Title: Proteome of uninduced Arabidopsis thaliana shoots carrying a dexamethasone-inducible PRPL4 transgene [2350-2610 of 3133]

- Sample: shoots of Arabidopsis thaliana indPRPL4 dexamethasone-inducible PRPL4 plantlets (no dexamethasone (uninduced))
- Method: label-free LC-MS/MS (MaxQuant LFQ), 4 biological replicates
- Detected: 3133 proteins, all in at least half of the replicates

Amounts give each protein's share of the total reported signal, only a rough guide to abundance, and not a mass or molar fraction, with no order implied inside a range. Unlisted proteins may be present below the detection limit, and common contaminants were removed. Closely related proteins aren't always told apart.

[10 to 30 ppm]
- AAPT1/AAPT2 – Choline/ethanolaminephosphotransferase 1 [O82567]
- ABCB19 – ABC transporter B family member 19 [Q9LJX0]
- ABCG11 – ABC transporter G family member 11 [Q8RXN0]
- ABCG22 – ABC transporter G family member 22 [Q93YS4]
- ADT3 – Arogenate dehydratase 3, chloroplastic [Q9ZUY3]
- AGAL1 – Alpha-galactosidase 1 [Q9FT97]
- AGO1 – Protein argonaute 1 [O04379]
- AHP2 – Histidine-containing phosphotransfer protein 2 [Q9ZNV8]
- ALY3 – THO complex subunit 4C [Q94EH8]
- ALY4 – THO complex subunit 4D [Q6NQ72]
- APR3 – 5'-adenylylsulfate reductase 3, chloroplastic [P92980]
- APS3 – ATP-sulfurylase 3, chloroplastic [O23324]
- APT3 – Adenine phosphoribosyltransferase 3 [Q9SUW2]
- ASB2/ASB1 – Anthranilate synthase beta subunit 2, chloroplastic [Q9FJM5]
- At1g07750 – RmlC-like cupins superfamily protein [AT1G07750]
- At1g09870 – histidine acid phosphatase family protein [AT1G09870]
- At1g14650 – Probable splicing factor 3A subunit 1 [Q8RXF1]
- AT1G18270 – ketose-bisphosphate aldolase class-II family protein
- AT1G19140.1 – FUNCTIONS IN: molecular_function unknown
- AT1G21080 – DNAJ heat shock N-terminal domain-containing protein
- At1g22280 – Probable protein phosphatase 2C 9 [Q9LME4]
- AT1G22330 – RNA-binding (RRM/RBD/RNP motifs) family protein
- At1g23130 – Polyketide cyclase/dehydrase and lipid transport superfamily protein [AT1G23130]
- At1g26460 – Pentatricopeptide repeat-containing protein At1g26460, mitochondrial [Q9FZD1]
- AT1G29850 – double-stranded DNA-binding family protein
- AT1G30470 – SIT4 phosphatase-associated family protein
- At1g31850 – Probable methyltransferase PMT20 [Q9C6S7]
- At1g33040 – Nascent polypeptide-associated complex subunit alpha-like protein 5 [Q8LGC6]
- AT1G35420 – alpha/beta-Hydrolases superfamily protein
- At1g43690 – ubiquitin interaction motif-containing protein [AT1G43690]
- AT1G44835 – YbaK/aminoacyl-tRNA synthetase-associated domain
- At1g55890 – Small ribosomal subunit protein mS78 (rPPR3a) [Q9LG23]
- At1g59960 – NAD(P)-linked oxidoreductase superfamily protein [AT1G59960]
- At1g66820 – glycine-rich protein [AT1G66820]
- At1g74640 – alpha/beta-Hydrolases superfamily protein [AT1G74640]
- At1g77670 – Pyridoxal phosphate (PLP)-dependent transferases superfamily protein [AT1G77670]
- At1g77710 – Ubiquitin-fold modifier 1 [Q9CA23]
- At1g80930 – MIF4G domain-containing protein / MA3 domain-containing protein [AT1G80930]
- At2g20920 – Protein of unknown function (DUF3353) [AT2G20920]
- At2g25310 – Protein of unknown function (DUF2012) [AT2G25310]
- At2g25800 – Protein of unknown function (DUF810) [AT2G25800]
- At2g26730 – Probable inactive receptor kinase At2g26730 [O48788]
- At2g27290 – Protein of unknown function (DUF1279) [AT2G27290]
- At2g32600 – hydroxyproline-rich glycoprotein family protein [AT2G32600]
- At2g35010 – Thioredoxin O1, mitochondrial [O64764]
- At2g40600 – appr-1-p processing enzyme family protein [AT2G40600]
- At2g42770 – Peroxisomal membrane 22 kDa (Mpv17/PMP22) family protein [AT2G42770]
- At2g44230 – Plant protein of unknown function (DUF946) [AT2G44230]
- At2g44790 – Uclacyanin-2 [O80517]
- At2g45060 – Alanine-tRNA ligase [AT2G45060]
- At2g47250 – Probable pre-mRNA-splicing factor ATP-dependent RNA helicase DEAH3 [O22899]
- At2g47970 – NPL4-like protein 2 [O82264]
- At3g04760 – Pentatricopeptide repeat-containing protein At3g04760, chloroplastic [Q9SR00]
- At3g05280 – Integral membrane Yip1 family protein [AT3G05280]
- At3g05600 – alpha/beta-Hydrolases superfamily protein [AT3G05600]
- At3g07470 – Protein of unknown function, DUF538 [AT3G07470]
- AT3G07810 – RNA-binding (RRM/RBD/RNP motifs) family protein
- At3g13560 – Glucan endo-1,3-beta-glucosidase 4 [Q94CD8]
- At3g20370 – TRAF-like family protein [AT3G20370]
- At3g22845 – Transmembrane emp24 domain-containing protein p24beta3 [Q9LIL4]
- At3g27570 – Sucrase/ferredoxin-like family protein [AT3G27570]
- At3g46100 – Histidine--tRNA ligase, chloroplastic/mitochondrial [O82413]
- At3g46630 – Protein of unknown function (DUF3223) [AT3G46630]
- AT3G60340 – alpha/beta-Hydrolases superfamily protein
- At3g62110 – Pectin lyase-like superfamily protein [AT3G62110]
- AT3G63260 – Protein kinase superfamily protein
- At4g01883 – Polyketide cyclase / dehydrase and lipid transport protein [AT4G01883]
- At4g02340 – alpha/beta-Hydrolases superfamily protein [AT4G02340]
- AT4G10000 – Thioredoxin family protein
- AT4G10750.1 – Phosphoenolpyruvate carboxylase family protein
- AT4G15020.2 – hAT transposon superfamily
- At4g15620 – CASP-like protein 1E2 [O23413]
- AT4G19880 – Glutathione S-transferase family protein
- AT4G21445.1 – unknown protein
- AT4G29260.1 – HAD superfamily, subfamily IIIB acid phosphatase
- AT4G30330 – Small nuclear ribonucleoprotein family protein
- At4g31140 – Glucan endo-1,3-beta-glucosidase 5 [Q9M088]
- AT4G33110 – S-adenosyl-L-methionine-dependent methyltransferases superfamily protein
- AT4G33360 – NAD(P)-binding Rossmann-fold superfamily protein
- At4g33500 – Probable protein phosphatase 2C 62 [Q93V88]
- At4g33640 – Costars family protein At4g33640 [Q8LBN7]
- At4g35850 – Pentatricopeptide repeat-containing protein At4g35850, mitochondrial [Q8VYR5]
- AT4G38225 – unknown protein
- AT4G38350.1 – Patched family protein
- AT5G01010 – EXPRESSED IN: 23 plant structures
- At5g04885 – Glycosyl hydrolase family protein [AT5G04885]
- AT5G05670 – signal recognition particle binding
- At5g06660 – Protein of unknown function DUF106, transmembrane [AT5G06660]
- At5g10730 – NAD(P)-binding Rossmann-fold superfamily protein [AT5G10730]
- At5g10780 – ER membrane protein complex subunit 4 [AT5G10780]
- At5g13560 – unknown protein [AT5G13560]
- At5g13720 – Uncharacterized protein At5g13720 [AT5G13720]
- At5g14170 – SWI/SNF complex component SNF12 homolog [Q9FMT4]
- At5g16150 – Plastidic glucose transporter 4 [Q56ZZ7]
- At5g18400 – Anamorsin homolog [Q8L7Z3]
- At5g22620 – Probable 2-carboxy-D-arabinitol-1-phosphatase [Q9FNJ9]
- At5g38980 – unknown protein [AT5G38980]
- At5g42570 – B-cell receptor-associated 31-like [AT5G42570]
- At5g44320 – Eukaryotic translation initiation factor 3 subunit 7 (eIF-3) [AT5G44320]
- AT5G47860.1 – Protein of unknown function (DUF1350)
- At5g57040 – Lactoylglutathione lyase / glyoxalase I family protein [AT5G57040]
- At5g57345 – unknown protein [AT5G57345]
- ATHX – Thioredoxin X, chloroplastic [Q8LD49]
- ATR1 – NADPH--cytochrome P450 reductase 1 [Q9SB48]
- ATS3A – Embryo-specific protein ATS3A [Q681K2]
- BCAT5 – Branched-chain-amino-acid aminotransferase 5, chloroplastic [Q9FYA6]
- BCHC2 – BEACH domain-containing protein C2 [F4IG73]
- BETAB-AD – Beta-adaptin-like protein B [Q9SUS3]
- BGLU32/BGLU31 – Beta-glucosidase 32 [Q9FLU8]
- BIO2 – Biotin synthase, mitochondrial [P54967]
- BSL3/BSL2 – Serine/threonine-protein phosphatase BSL3 [Q9SHS7]
- BXL6 – Probable beta-D-xylosidase 6 [Q9LXA8]
- CALS10 – Callose synthase 10 [Q9SJM0]
- CBSCBSPB3 – CBS domain-containing protein CBSCBSPB3 [Q9LF97]
- CCB3 – Protein COFACTOR ASSEMBLY OF COMPLEX C SUBUNIT B CCB3, chloroplastic [Q8RWM7]
- CHI1 – Chalcone--flavanone isomerase 1 [P41088]
- CHMP1B – ESCRT-related protein CHMP1B [Q9SSM4]
- CHUP1 – Protein CHUP1, chloroplastic [Q9LI74]
- CHY1 – 3-hydroxyisobutyryl-CoA hydrolase 1 [Q9LKJ1]
- CIPK26 – CBL-interacting serine/threonine-protein kinase 26 [Q84VQ3]
- CLPD – Chaperone protein ClpD, chloroplastic [P42762]
- COB – Protein COBRA [Q94KT8]
- COX5B-2 – Cytochrome c oxidase subunit 5b-2, mitochondrial [Q9SSB8]
- CPA – N-carbamoylputrescine amidase [Q8VYF5]
- CRRSP38 – Cysteine-rich repeat secretory protein 38 [Q9LRJ9]
- CSN5A – COP9 signalosome complex subunit 5a [Q8LAZ7]
- CSN7 – COP9 signalosome complex subunit 7 [Q94JU3]
- CSP3 – Cold shock domain-containing protein 3 [Q94C69]
- CSY2 – Citrate synthase 2, peroxisomal [Q9LXS6]
- CUT1 – 3-ketoacyl-CoA synthase 6 [Q9XF43]
- CWINV1 – Beta-fructofuranosidase, insoluble isoenzyme CWINV1 [Q43866]
- CYP19-4 – Peptidyl-prolyl cis-trans isomerase CYP19-4 [Q8LDP4]
- CYSD1 – Bifunctional L-3-cyanoalanine synthase/cysteine synthase D1 [Q9S6Z7]
- CYSD2 – Bifunctional L-3-cyanoalanine synthase/cysteine synthase D2 [Q9SXS7]
- DEK2 – DEK domain-containing chromatin-associated protein 2 [Q84JB7]
- DEK4 – DEK domain-containing chromatin-associated protein 4 [F4K4Y5]
- ECA4/ECA1 – Calcium-transporting ATPase 4, endoplasmic reticulum-type [Q9XES1]
- ECH – Golgi apparatus membrane protein-like protein ECHIDNA [Q8LEK2]
- ECT3 – YTH domain-containing protein ECT3 [F4K1Z0]
- EGY1 – Probable zinc metalloprotease EGY1, chloroplastic [Q949Y5]
- EMB2731 – ER membrane protein complex subunit 8/9 homolog [Q9FG71]
- ENT1 – Equilibrative nucleotide transporter 1 [Q8VXY7]
- EPSIN1 – Clathrin interactor EPSIN 1 [Q8VY07]
- EPSIN2 – Clathrin interactor EPSIN 2 [Q67YI9]
- ERDJ2A – DnaJ protein ERDJ2A [Q0WT48]
- EXA1 – Protein ESSENTIAL FOR POTEXVIRUS ACCUMULATION 1 [Q9FMM3]
- EXL2 – Protein EXORDIUM-like 2 [Q9FE06]
- EXO70A1 – Exocyst complex component EXO70A1 [Q9LZD3]
- EXPA3 – Expansin-A3 [O80932]
- F3H – Naringenin,2-oxoglutarate 3-dioxygenase [Q9S818]
- FER – Receptor-like protein kinase FERONIA [Q9SCZ4]
- FIM5 – Fimbrin-5 [Q9FKI0]
- FLN1 – Fructokinase-like 1, chloroplastic [Q9M394]
- FLN2 – Fructokinase-like 2, chloroplastic [F4I0K2]
- FPGS1 – Folylpolyglutamate synthase [F4K2A1]
- FSD3 – Superoxide dismutase [Fe] 3, chloroplastic [Q9FMX0]
- GAMMA-ADR – AP-1 complex subunit gamma-1 [Q84K16]
- GATC – Glutamyl-tRNA(Gln) amidotransferase subunit C, chloroplastic/mitochondrial [F4JV80]
- GLCNAC1PUT1 – UDP-N-acetylglucosamine diphosphorylase 1 [Q940S3]
- GNAT7 – GCN5-related N-acetyltransferase 7, chloroplastic [Q94AC8]
- GPP2 – (DL)-glycerol-3-phosphatase 2 [Q8VZP1]
- GSTZ1 – Glutathione S-transferase Z1 [Q9ZVQ3]
- GYRA – DNA gyrase subunit A, chloroplastic/mitochondrial [Q9CAF6]
- HAG2 – Histone acetyltransferase type B catalytic subunit [Q9FJT8]
- HDT1 – Histone deacetylase HDT1 [Q9FVE6]
- HOZ – Non-canonical heme oxygenase HOZ, chloroplastic [Q8LDU1]
- IMPA6 – Importin subunit alpha-6 [Q9FWY7]
- KEA2 – K(+) efflux antiporter 2, chloroplastic [O65272]
- LECRKS1 – L-type lectin-domain containing receptor kinase S.1 [Q9M9E0]
- LPAT1 – 1-acyl-sn-glycerol-3-phosphate acyltransferase LPAT1, chloroplastic [Q8GXU8]
- LPAT2 – 1-acyl-sn-glycerol-3-phosphate acyltransferase 2 [Q8LG50]
- LSM3A/LSM3B – Sm-like protein LSM3A [Q9LMN4]
- LTPG14/LTPG13 – Non-specific lipid transfer protein GPI-anchored 14 [O64865]
- MAP2B – Methionine aminopeptidase 2B [Q56Y85]
- MES10 – Methylesterase 10 [Q8S9K8]
- Mge2 – GrpE protein homolog 2, mitochondrial [Q8LB47]
- MPC4 – Mitochondrial pyruvate carrier 4 [O49636]
- MPPalpha2 – Probable mitochondrial-processing peptidase subunit alpha-2, chloroplastic/mitochondrial [O04308]
- MRF1 – MA3 DOMAIN-CONTAINING TRANSLATION REGULATORY FACTOR 1 [Q94BR1]
- MSBP2 – Membrane steroid-binding protein 2 [Q9M2Z4]
- MSR2 – Protein MANNAN SYNTHESIS-RELATED 2 [Q0WPA5]
- MURE – UDP-N-acetylmuramoyl-L-alanyl-D-glutamate--2,6-diaminopimelate ligase MurE homolog, chloroplastic [F4I3P9]
- NADP-ME4 – NADP-dependent malic enzyme 4, chloroplastic [Q9CA83]
- NAP1;3 – Nucleosome assembly protein 1;3 [Q94K07]
- NBP35 – Cytosolic Fe-S cluster assembly factor NBP35 [Q8H1Q2]
- NCBP – Eukaryotic translation initiation factor NCBP [Q9FK59]
- ndhD – NAD(P)H-quinone oxidoreductase chain 4, chloroplastic [P26288]
- ndhO – NAD(P)H-quinone oxidoreductase subunit O, chloroplastic [Q9S829]
- NOP5-1 – Probable nucleolar protein 5-1 [O04658]
- NTR1 – Thioredoxin reductase 1, mitochondrial [Q39243]
- OVA1 – Methionine--tRNA ligase, chloroplastic/mitochondrial [Q9M2T9]
- OVA7 – Serine--tRNA ligase, chloroplastic/mitochondrial [Q8RWT8]
- P4H5 – Prolyl 4-hydroxylase 5 [Q24JN5]
- PANK2 – Pantothenate kinase 2 [Q8L5Y9]
- PAO – Pheophorbide a oxygenase, chloroplastic [Q9FYC2]
- PDF1A – Peptide deformylase 1A, chloroplastic/mitochondrial [Q9FV53]
- PDH-E1 BETA – Pyruvate dehydrogenase E1 component subunit beta-2, chloroplastic [Q9C6Z3]
- PFK5 – ATP-dependent 6-phosphofructokinase 5, chloroplastic [Q8VYN6]
- PGRL1B – PGR5-like protein 1B, chloroplastic [Q8GYC7]
- PHB6 – Prohibitin-6, mitochondrial [Q9SIL6]
- PIRL4 – Plant intracellular Ras-group-related LRR protein 4 [Q9SVW8]
- PIRL9 – Plant intracellular Ras-group-related LRR protein 9 [Q8VYG9]
- PNSB4 – Photosynthetic NDH subunit of subcomplex B 4, chloroplastic [Q8RXS1]
- PPD2 – PsbP domain-containing protein 2, chloroplastic [Q8VY52]
- PSY1 – Phytoene synthase 1, chloroplastic [P37271]
- PTAC12 – Protein PLASTID TRANSCRIPTIONALLY ACTIVE 12, chloroplastic [F4IHY7]
- PTAC6 – PLASTID TRANSCRIPTIONALLY ACTIVE protein 6, chloroplastic [Q9XI19]
- PTC52 – Protochlorophyllide-dependent translocon component 52, chloroplastic [Q8W496]
- PUMPKIN – Uridylate kinase PUMPKIN, chloroplastic [Q9LSA9]
- RABA4A – Ras-related protein RABA4a [Q9FJN8]
- RABD1 – Ras-related protein RABD1 [Q9ZRE2]
- RABE1E – Ras-related protein RABE1e [Q9SF91]
- RABG3B – Ras-related protein RABG3b [O04157]
- RABG3E – Ras-related protein RABG3e [Q9XI98]
- RANBP1C – Ran-binding protein 1 homolog c [P92985]
- RE – Protein RETICULATA, chloroplastic [B9DFK5]
- RH22 – DEAD-box ATP-dependent RNA helicase 22 [Q944S1]
- RH26/RH25 – DEAD-box ATP-dependent RNA helicase 26 [Q9FNM7]
- RHIP1 – RGS1-HXK1-interacting protein 1 [Q84K90]
- RLM3 – Disease resistance protein RLM3 [Q9FT77]
- RNC1 – Ribonuclease III domain-containing protein RNC1, chloroplastic [Q9SZV0]
- RPL10AC – Large ribosomal subunit protein uL1x [P59231]
- RPL36AA – Large ribosomal subunit protein eL42z/eL42y [O23290]
- RPN3B – 26S proteasome non-ATPase regulatory subunit 3 homolog B [Q9LQR8]
- RPS15D – Small ribosomal subunit protein uS19x [Q9FY64]
- RRA3 – Arabinosyltransferase RRA3 [Q9LN62]
- SAD2 – Importin beta-like SAD2 [F4IRR2]
- SCAMP3/SCAMP5 – Secretory carrier-associated membrane protein 3 [Q9M5P2]
- SCE1 – SUMO-conjugating enzyme SCE1 [Q42551]
- SCPL26 – Serine carboxypeptidase-like 26 [Q9ZQQ0]
- SDP6 – Glycerol-3-phosphate dehydrogenase SDP6, mitochondrial [Q9SS48]
- SDR – Tropinone reductase homolog At2g29360 [Q9ZW19]
- SEC6 – Exocyst complex component SEC6 [Q94AI6]
- SECE1 – Preprotein translocase subunit SECE1 [O23342]
- SEOA – Protein SIEVE ELEMENT OCCLUSION A [Q93XX2]
- SG1 – protein SLOW GREEN 1, chloroplastic [Q9LS48]
- SNF4 – Sucrose nonfermenting 4-like protein [Q944A6]
- SR1IP1 – BTB/POZ domain-containing protein SR1IP1 [Q66GP0]
- SS4 – Probable starch synthase 4, chloroplastic/amyloplastic [Q0WVX5]
- STR2 – Thiosulfate/3-mercaptopyruvate sulfurtransferase 2 [Q24JL3]
- SUC1 – Sucrose transport protein SUC1 [Q39232]
- SYT5 – Synaptotagmin-5 [Q8L706]
- TAP46 – PP2A regulatory subunit TAP46 [Q8LDQ4]
- TIC100 – Protein TIC 100 [Q8LPR8]
- TIM9 – Mitochondrial import inner membrane translocase subunit TIM9 [Q9XGX9]
- TIR – Toll/interleukin-1 receptor-like protein [Q9SSN3]
- TMK4 – Receptor-like kinase TMK4 [Q9LK43]
- TOM9-2 – Mitochondrial import receptor subunit TOM9-2 [Q9FNC9]
- TPLATE – Protein TPLATE [F4J8D3]
- UCH3 – Ubiquitin carboxyl-terminal hydrolase 3 [Q8GWE1]
- UGT75D1 – UDP-glycosyltransferase 75D1 [O23406]
- UKL1/UKL2 – Uridine/cytidine kinase UKL1, chloroplastic [Q9FKS0]
- UPL3 – E3 ubiquitin-protein ligase UPL3 [Q6WWW4]
- UROS – Uroporphyrinogen-III synthase, chloroplastic [O48721]
- UXS4/UXS2 – UDP-glucuronic acid decarboxylase 4 [Q8S8T4]
- VPS35A – Vacuolar protein sorting-associated protein 35A [Q7X659]
- VTE1 – Tocopherol cyclase, chloroplastic [Q94FY7]
- WDL4 – Protein WVD2-like 4 [Q9SJ62]
- XTH32 – Probable xyloglucan endotransglucosylase/hydrolase protein 32 [Q9SJL9]
- XTH6 – Probable xyloglucan endotransglucosylase/hydrolase protein 6 [Q8LF99]
- ycf3 – Photosystem I assembly protein Ycf3 [P61843]